# WSB1, WD repeat and SOCS box-containing protein 1 in Homo sapiens

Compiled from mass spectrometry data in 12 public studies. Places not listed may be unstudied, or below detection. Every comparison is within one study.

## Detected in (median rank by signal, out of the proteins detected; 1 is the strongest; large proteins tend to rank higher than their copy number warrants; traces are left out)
  HFFF-TERT fibroblasts (Homo sapiens with human cytomegalovirus) [#2900 of 5800 (1 study)]
  SeAx cells [#2200 of 3500 (1 study)]
  SK-MEL-2 cells [#5000 of 8000 (1 study)]

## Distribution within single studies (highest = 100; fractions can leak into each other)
  HPB-ALL cells 100, NALL-1 cells 43, REH cells 41, TANOUE cells 40, down to LC4-1 cells 12

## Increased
  human ALL-SIL T-cell acute lymphoblastic leukemia cells; triciribine (6 h) vs DMSO (6 h): 1.6× (n=4)
  cultured human cells; covalent PIN1 inhibitor CL41 vs DMSO: 2× (n=2)
  cultured human cells; covalent PIN1 inhibitor CL71 vs DMSO: 2.4× (n=2)
  cultured human cells; covalent PIN1 inhibitor CL74 vs DMSO: 1.5× (n=2)
  human HEK293T cells; MLN4924 (2 µM, 6 h) vs DMSO: quantified only in MLN4924 6 h (n=3)
  human HEK293T cells; MLN4924 (2 µM, 24 h) vs DMSO: quantified only in MLN4924 24 h (n=3)
  human HepG2 hepatoma cells; acetaminophen plus interleukin-6 vs interleukin-6 alone: quantified only in IL-6 + APAP (n=3)
  human IMR90 lung fibroblasts; 8 uM Bortezomib (4 h) vs untreated, proliferative cells: 3.5× (n=4)
  human IMR90 lung fibroblasts; 8 uM Bortezomib (4 h) vs untreated, senescent cells: quantified only in Senescent + Bortezomib (n=4)
  human OPM2 multiple myeloma cells; 100 nM carfilzomib (4 h) vs DMSO: 1.5× (n=3)
  human OPM2 multiple myeloma cells; 3 nM carfilzomib (16 h) vs DMSO: 1.4× (n=3)

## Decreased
  human HEK cells with inducible His-tagged AFG3L2; doxycycline-induced wild-type AFG3L2 vs uninduced (DMSO): 1.8× (n=5)
  human HEK cells with inducible His-tagged AFG3L2; doxycycline-induced AFG3L2 E408Q vs uninduced (DMSO): 1.7× (n=5)
  human HEK cells with inducible His-tagged SPG7; doxycycline-induced SPG7 E409Q vs uninduced (DMSO): 4× (n=5)

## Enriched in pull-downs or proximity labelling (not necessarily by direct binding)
  anti-FLAG/STREP affinity purifications from human HEK293T cells; FLAG-STREP-Elongin-C/MYC-Elongin-B pull-down vs FLAG-STREP empty vector pull-down: quantified only in Elongin-C bait (n=3)